# Proteome of human GNS166 glioblastoma stem cells treated with 5 µM FRB56 versus untreated [1-403 of 1614]

Patient-derived GNS166 glioblastoma neural stem cells, grown adherently in serum-free medium with EGF and FGF2, were treated with 5 µM FRB56 or left untreated. FRB56 is one of a family of indole-based hybrids that join Contilisant, which inhibits monoamine oxidases and cholinesterases and acts on histamine H3 and sigma-1 receptors, with the HDAC6 inhibitor Tubastatin A; the hybrids also inhibit HDAC1. HDAC inhibition typically halts proliferation and can derepress silenced genes.

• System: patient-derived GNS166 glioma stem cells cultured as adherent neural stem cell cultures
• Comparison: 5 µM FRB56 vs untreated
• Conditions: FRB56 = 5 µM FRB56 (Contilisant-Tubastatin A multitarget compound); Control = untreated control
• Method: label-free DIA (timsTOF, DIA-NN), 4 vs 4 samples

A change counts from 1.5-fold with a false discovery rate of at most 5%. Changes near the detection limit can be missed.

Of 7040 proteins tested, 830 were higher and 784 lower in “FRB56” than in “Control”.

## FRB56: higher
Gene	Accession	Fold
HSPA2	P54652	14-fold
SERPINI1	Q99574	14-fold
TGM2	P21980	7.5-fold
MANBAL	Q9NQG1	7.1-fold
PEG10	Q86TG7	6.9-fold
CPM	P14384	6.5-fold
H1-0	P07305	6.5-fold
PAIP2	Q9BPZ3	6.5-fold
CA3	P07451	6.3-fold
LDOC1	O95751	5.9-fold
ABCG2	Q9UNQ0	5.6-fold
REEP6	Q96HR9	5.5-fold
MAP2	P11137	5.4-fold
NGFR	P08138	5.3-fold
ASMTL	O95671	4.7-fold
SLC16A3	O15427	4.7-fold
RAB3A	P20336	4.6-fold
PLA2G4A	P47712	4.6-fold
CDKN1A	P38936	4.5-fold
MAPT	P10636	4.5-fold
ARG2	P78540	4.4-fold
ARL4A	P40617	4.4-fold
PHYHIPL	Q96FC7	4.4-fold
DPCD	Q9BVM2	4.3-fold
THEMIS2	Q5TEJ8	4.2-fold
MAP2K6	P52564	4.1-fold
FBXO2	Q9UK22	4-fold
PTMA	P06454	3.9-fold
DIRAS2	Q96HU8	3.9-fold
GDAP1	Q8TB36	3.9-fold
CRABP2	P29373	3.8-fold
GBP5	Q96PP8	3.8-fold
LMCD1	Q9NZU5	3.8-fold
RAB6B	Q9NRW1	3.8-fold
RCN3	Q96D15	3.8-fold
SLC2A3	P11169	3.6-fold
PLCD1	P51178	3.6-fold
CA2	P00918	3.6-fold
RYBP	Q8N488	3.6-fold
BCHE	P06276	3.6-fold
LIPA	P38571	3.6-fold
SRXN1	Q9BYN0	3.5-fold
BCORL1	Q5H9F3	3.5-fold
ABAT	P80404	3.4-fold
PTMS	P20962	3.4-fold
CKMT1A	P12532	3.4-fold
CORO1A	P31146	3.4-fold
PABIR2	Q7Z309	3.3-fold
PAG1	Q9NWQ8	3.3-fold
ORMDL2	Q53FV1	3.3-fold
PCDH19	Q8TAB3	3.3-fold
GPRIN1	Q7Z2K8	3.2-fold
RAB3B	P20337	3.2-fold
LLGL2	Q6P1M3	3.2-fold
SYN1	P17600	3.1-fold
POLR2H	P52434	3.1-fold
CLDN10	P78369	3.1-fold
EPPK1	P58107	3.1-fold
ZNF608	Q9ULD9	3-fold
GSN	P06396	3-fold
CCND3	P30281	3-fold
GLRX	P35754	3-fold
SH3BGRL2	Q9UJC5	3-fold
SH3GL2	Q99962	2.9-fold
HTATSF1	O43719	2.9-fold
TMEM175	Q9BSA9	2.9-fold
PDLIM3	Q53GG5	2.9-fold
GNAI1	P63096	2.9-fold
ULBP2	Q9BZM5	2.8-fold
MLF1	P58340	2.8-fold
HMGN1	P05114	2.8-fold
NOS1AP	O75052	2.8-fold
MLLT3	P42568	2.8-fold
OASL	Q15646	2.8-fold
TGOLN2	O43493	2.7-fold
MAPRE3	Q9UPY8	2.7-fold
SLC7A5	Q01650	2.7-fold
KCTD17	Q8N5Z5	2.7-fold
JARID2	Q92833	2.7-fold
DNAJC1	Q96KC8	2.7-fold
MAPK8IP3	Q9UPT6	2.7-fold
APMAP	Q9HDC9	2.7-fold
EFHD1	Q9BUP0	2.7-fold
TSPAN13	O95857	2.7-fold
TMEM205	Q6UW68	2.7-fold
MAX	P61244	2.6-fold
ENTPD2	Q9Y5L3	2.6-fold
TPM3	P06753	2.6-fold
GCLC	P48506	2.6-fold
TIFA	Q96CG3	2.6-fold
BIRC5	O15392	2.6-fold
ZCCHC17	Q9NP64	2.6-fold
PPP1CC	P36873	2.6-fold
GCA	P28676	2.6-fold
SYTL2	Q9HCH5	2.6-fold
HPSE	Q9Y251	2.5-fold
MTRES1	Q9P0P8	2.5-fold
AFAP1L2	Q8N4X5	2.5-fold
AHCYL2	Q96HN2	2.5-fold
TBC1D7	Q9P0N9	2.5-fold
ARL6	Q9H0F7	2.5-fold
POLR3G	O15318	2.5-fold
CCNE1	P24864	2.5-fold
GNG4	P50150	2.5-fold
RBM47	A0AV96	2.5-fold
VSNL1	P62760	2.5-fold
PREPL	Q4J6C6	2.5-fold
RAB5A	P20339	2.5-fold
ALDOC	P09972	2.5-fold
PACC1	Q9H813	2.4-fold
VAT1L	Q9HCJ6	2.4-fold
ELAVL3	Q14576	2.4-fold
TMEM41B	Q5BJD5	2.4-fold
AGFG2	O95081	2.4-fold
GABARAPL2	P60520	2.4-fold
ABHD2	P08910	2.4-fold
TMEM102	Q8N9M5	2.4-fold
HMOX1	P09601	2.4-fold
RAP1A	P62834	2.4-fold
PBXIP1	Q96AQ6	2.4-fold
CBX8	Q9HC52	2.4-fold
TMEM179B	Q7Z7N9	2.4-fold
EXTL2	Q9UBQ6	2.4-fold
MAP9	Q49MG5	2.4-fold
CDC37	Q16543	2.4-fold
CTH	P32929	2.4-fold
M6PR	P20645	2.4-fold
SORBS1	Q9BX66	2.4-fold
NEDD4L	Q96PU5	2.4-fold
GEM	P55040	2.3-fold
EFNB1	P98172	2.3-fold
ZNF184	Q99676	2.3-fold
FRA10AC1	Q70Z53	2.3-fold
LMBRD2	Q68DH5	2.3-fold
MAP2K3	P46734	2.3-fold
GALM	Q96C23	2.3-fold
TXNDC17	Q9BRA2	2.3-fold
FAM120B	Q96EK7	2.3-fold
FAM241A	Q8N8J7	2.3-fold
MAOA	P21397	2.3-fold
SNX16	P57768	2.3-fold
MAPRE2	Q15555	2.3-fold
GDE1	Q9NZC3	2.3-fold
NME7	Q9Y5B8	2.3-fold
BAG4	O95429	2.3-fold
ITPR1	Q14643	2.3-fold
TIGD2	Q4W5G0	2.3-fold
ACOT13	Q9NPJ3	2.3-fold
CYP2U1	Q7Z449	2.3-fold
HIP1R	O75146	2.3-fold
RBKS	Q9H477	2.3-fold
YWHAB	P31946	2.3-fold
PIP4K2A	P48426	2.3-fold
RAB5C	P51148	2.2-fold
POMP	Q9Y244	2.2-fold
SESN2	P58004	2.2-fold
MICA	Q29983	2.2-fold
HOOK1	Q9UJC3	2.2-fold
CLYBL	Q8N0X4	2.2-fold
FBXO3	Q9UK99	2.2-fold
TMA7	Q9Y2S6	2.2-fold
DENR	O43583	2.2-fold
SND1	Q7KZF4	2.2-fold
PDE6D	O43924	2.2-fold
SPAG9	O60271	2.2-fold
TSPYL5	Q86VY4	2.2-fold
EEPD1	Q7L9B9	2.2-fold
TMEM128	Q5BJH2	2.2-fold
EIF1AD	Q8N9N8	2.2-fold
ADGRV1	Q8WXG9	2.2-fold
TRIM62	Q9BVG3	2.2-fold
HEBP1	Q9NRV9	2.2-fold

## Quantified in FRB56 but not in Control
Gene	Accession	Replicates detected
SYP	P08247	4/4
PHOSPHO1	Q8TCT1	4/4
AKR1C3	P42330	4/4
BASP1	P80723	4/4
HPCAL4	Q9UM19	4/4
MAGEC1	O60732	4/4
GNAO1	P09471	4/4
INA	Q16352	4/4
L1RE1	Q9UN81	4/4
ATP6V1C2	Q8NEY4	4/4
SLC2A4	P14672	4/4
CLCN4	P51793	4/4
PALM3	A6NDB9	4/4
LANCL3	Q6ZV70	4/4
ALPL	P05186	4/4
CAMSAP3	Q9P1Y5	4/4
CDR2L	Q86X02	4/4
KCNAB2	Q13303	4/4
DHRS2	Q13268	4/4
CYP2S1	Q96SQ9	4/4
PTK2B	Q14289	4/4
CYRIA	Q9H0Q0	4/4
CRLF1	O75462	4/4
FLRT3	Q9NZU0	4/4
PCDH1	Q08174	4/4
DMRT1	Q9Y5R6	4/4
NPTX2	P47972	4/4
DISP2	A7MBM2	4/4
KLC3	Q6P597	4/4
PRKCG	P05129	4/4
ATP1A3	P13637	4/4
C1QL1	O75973	4/4
EDEM2	Q9BV94	4/4
LSR	Q86X29	4/4
GNG8	Q9UK08	4/4
TRIM9	Q9C026	4/4
MAST1	Q9Y2H9	4/4
HLA-F	P30511	4/4

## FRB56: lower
Gene name	Accession	Fold
PCLAF	Q15004	8-fold
MAP7	Q14244	8-fold
MFAP5	Q13361	7.5-fold
AXL	P30530	7.2-fold
LRRC41	Q15345	6.7-fold
KCNN4	O15554	6.6-fold
PBK	Q96KB5	5.8-fold
PLK1	P53350	5.6-fold
TNC	P24821	5.6-fold
HDAC7	Q8WUI4	5.6-fold
AURKB	Q96GD4	5.5-fold
ATN1	P54259	5.4-fold
MCM8	Q9UJA3	5.3-fold
TPX2	Q9ULW0	5.2-fold
RACGAP1	Q9H0H5	5.2-fold
IVNS1ABP	Q9Y6Y0	5.2-fold
GALNT5	Q7Z7M9	5.2-fold
ZNF655	Q8N720	5.1-fold
AURKA	O14965	5.1-fold
TNFRSF12A	Q9NP84	4.9-fold
NTRK3	Q16288	4.7-fold
KIF20B	Q96Q89	4.6-fold
COL5A2	P05997	4.5-fold
TP53	P04637	4.5-fold
NUSAP1	Q9BXS6	4.4-fold
KIFC1	Q9BW19	4.3-fold
INCENP	Q9NQS7	4.3-fold
GTSE1	Q9NYZ3	4.3-fold
SMAD1	Q15797	4.3-fold
ANLN	Q9NQW6	4.1-fold
RRM2	P31350	4-fold
FSTL1	Q12841	4-fold
PRC1	O43663	4-fold
ANKRD11	Q6UB99	3.8-fold
ESCO2	Q56NI9	3.8-fold
COL6A1	P12109	3.7-fold
CCNB1	P14635	3.7-fold
TRIP6	Q15654	3.7-fold
CDCA8	Q53HL2	3.7-fold
PRXL2C	Q7RTV5	3.6-fold
CDC25C	P30307	3.6-fold
ZNF629	Q9UEG4	3.6-fold
DLGAP5	Q15398	3.6-fold
ESPL1	Q14674	3.6-fold
CDK1	P06493	3.6-fold
KIF22	Q14807	3.5-fold
IQGAP3	Q86VI3	3.5-fold
CKAP2L	Q8IYA6	3.4-fold
CKAP2	Q8WWK9	3.4-fold
ZBED1	O96006	3.4-fold
ECT2	Q9H8V3	3.3-fold
ZG16B	Q96DA0	3.3-fold
NCAPH2	Q6IBW4	3.3-fold
KIF20A	O95235	3.3-fold
TSPAN9	O75954	3.2-fold
TRIM22	Q8IYM9	3.2-fold
CENPO	Q9BU64	3.2-fold
TEAD3	Q99594	3.2-fold
COL18A1	P39060	3.1-fold
KIF2C	Q99661	3.1-fold
CDCA5	Q96FF9	3.1-fold
MBD3	O95983	3.1-fold
TNS3	Q68CZ2	3.1-fold
KIF18B	Q86Y91	3.1-fold
SDC1	P18827	3.1-fold
FOSL1	P15407	3.1-fold
PLEKHG1	Q9ULL1	3.1-fold
PCDHGC3	Q9UN70	3-fold
GTF2I	P78347	3-fold
PTPRG	P23470	3-fold
CUL7	Q14999	3-fold
GAS6	Q14393	3-fold
ANKRD52	Q8NB46	2.9-fold
TREX1	Q9NSU2	2.9-fold
REPIN1	Q9BWE0	2.9-fold
NR2F1	P10589	2.9-fold
MAZ	P56270	2.9-fold
ZNF672	Q499Z4	2.9-fold
HS6ST2	Q96MM7	2.8-fold
POMT1	Q9Y6A1	2.8-fold
SREBF2	Q12772	2.8-fold
CIP2A	Q8TCG1	2.8-fold
AKT1S1	Q96B36	2.8-fold
CENPN	Q96H22	2.8-fold
CD70	P32970	2.8-fold
FANCA	O15360	2.8-fold
ESRRA	P11474	2.8-fold
TCF25	Q9BQ70	2.8-fold
NTRK2	Q16620	2.8-fold
SATB2	Q9UPW6	2.8-fold
SPAG5	Q96R06	2.8-fold
FPGS	Q05932	2.7-fold
FBN1	P35555	2.7-fold
GLT8D1	Q68CQ7	2.7-fold
PEX26	Q7Z412	2.7-fold
COL11A1	P12107	2.7-fold
LRP8	Q14114	2.7-fold
LIN54	Q6MZP7	2.7-fold
DNMT3A	Q9Y6K1	2.7-fold
TOP2A	P11388	2.7-fold
KEAP1	Q14145	2.7-fold
CYP27A1	Q02318	2.6-fold
BRD1	O95696	2.6-fold
CDCA2	Q69YH5	2.6-fold
MCRS1	Q96EZ8	2.6-fold
MICALL1	Q8N3F8	2.6-fold
CCDC14	Q49A88	2.6-fold
RBM3	P98179	2.6-fold
TK1	P04183	2.6-fold
ZC3H7B	Q9UGR2	2.6-fold
TYMS	P04818	2.6-fold
BRCA1	P38398	2.6-fold
REEP3	Q6NUK4	2.6-fold
MKI67	P46013	2.6-fold
KLF5	Q13887	2.6-fold
DENND2B	P78524	2.6-fold
IFITM3	Q01628	2.6-fold
HJURP	Q8NCD3	2.6-fold
SPATS2L	Q9NUQ6	2.6-fold
TFEB	P19484	2.6-fold
ITGB4	P16144	2.5-fold
RAVER1	Q8IY67	2.5-fold
AUTS2	Q8WXX7	2.5-fold
FBLIM1	Q8WUP2	2.5-fold
EPHA2	P29317	2.5-fold
KIF23	Q02241	2.5-fold
KCNMA1	Q12791	2.5-fold
DDR1	Q08345	2.5-fold
CPEB2	Q7Z5Q1	2.5-fold
PARP10	Q53GL7	2.5-fold
GPC6	Q9Y625	2.5-fold
ZNF512B	Q96KM6	2.5-fold
FAM83D	Q9H4H8	2.5-fold
GATAD2B	Q8WXI9	2.5-fold
CERS2	Q96G23	2.5-fold
ZWINT	O95229	2.5-fold
GPRASP2	Q96D09	2.5-fold
OBSL1	O75147	2.5-fold
VCAN	P13611	2.5-fold
FRMD4A	Q9P2Q2	2.5-fold
ZNF787	Q6DD87	2.5-fold
RRM1	P23921	2.5-fold
FZD2	Q14332	2.5-fold
CDC45	O75419	2.5-fold
SLC7A11	Q9UPY5	2.5-fold
TAPBP	O15533	2.5-fold
CENPF	P49454	2.5-fold
SHCBP1	Q8NEM2	2.5-fold
HOXB6	P17509	2.5-fold
NSD2	O96028	2.5-fold
CTDSPL	O15194	2.5-fold
ZNF24	P17028	2.4-fold
FADS2	O95864	2.4-fold
CEP20	Q96NB1	2.4-fold
GPX8	Q8TED1	2.4-fold
JADE1	Q6IE81	2.4-fold
YEATS2	Q9ULM3	2.4-fold
MX1	P20591	2.4-fold
RASA4	O43374	2.4-fold
MED28	Q9H204	2.4-fold
DIAPH3	Q9NSV4	2.4-fold
AMMECR1	Q9Y4X0	2.4-fold
PSRC1	Q6PGN9	2.4-fold
ARID1A	O14497	2.4-fold
GPM6A	P51674	2.4-fold
TTK	P33981	2.4-fold
BRD7	Q9NPI1	2.4-fold
CD44	P16070	2.4-fold
NUP42	O15504	2.4-fold
NCAPD2	Q15021	2.4-fold
MED13	Q9UHV7	2.4-fold
RXRA	P19793	2.4-fold

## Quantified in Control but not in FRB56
Gene	Protein id	Replicates detected
UBE2C	O00762	4/4
CCNB2	O95067	4/4
FBXO5	Q9UKT4	4/4
PHF19	Q5T6S3	4/4
PTTG1/PTTG2	O95997	4/4
NEIL3	Q8TAT5	4/4
BUB1	O43683	4/4
RAD51AP1	Q96B01	4/4
MMP14	P50281	4/4
PRR11	Q96HE9	4/4
NBR1	Q14596	4/4
MCM10	Q7L590	4/4
NDST1	P52848	4/4
KIF18A	Q8NI77	4/4
SENP6	Q9GZR1	4/4
RBPMS	Q93062	4/4
DONSON	Q9NYP3	4/4
OIP5	O43482	4/4
RHOJ	Q9H4E5	4/4
ZNF724	A8MTY0	4/4
ZBTB38	Q8NAP3	4/4

Proliferation proteins such as PCLAF, PLK1, AURKA, AURKB and TPX2 fall about five- to eightfold, and cyclin B2, BUB1 and securin were not detected after treatment, while p21 (CDKN1A) rises about 4.5-fold. Neuronal proteins including synaptophysin, alpha-internexin, MAP2 and tau go up, and the LINE-1 ORF1 protein and the retrotransposon-derived PEG10 appear or rise, in line with derepression of normally silenced elements under HDAC inhibition. The decline in mitotic proteins may partly reflect fewer dividing cells.